Pentatricopeptide repeat-containing protein At4g31850, chloroplastic (PGR3), Arabidopsis thaliana

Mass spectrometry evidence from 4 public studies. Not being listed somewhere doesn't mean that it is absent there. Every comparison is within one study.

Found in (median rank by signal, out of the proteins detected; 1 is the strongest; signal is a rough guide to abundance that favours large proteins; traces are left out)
• whole plant | #4500 of 7700 (2 studies, 3200 to 5900)
• seedling | #4300 of 6100 (1 study)

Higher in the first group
• Arabidopsis thaliana plants | nitrogen starvation vs control with nitrogen, in atg7 knockout | 1.6× (n=4)
• Arabidopsis thaliana plants | nitrogen starvation vs control with nitrogen, in atg8 nine-gene mutant | 1.8× (n=4)

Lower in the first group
• seedlings of Arabidopsis thaliana Col-0 | 150 mM NaCl for 2 days vs untreated, in Col-0 | 2.4× (n=3)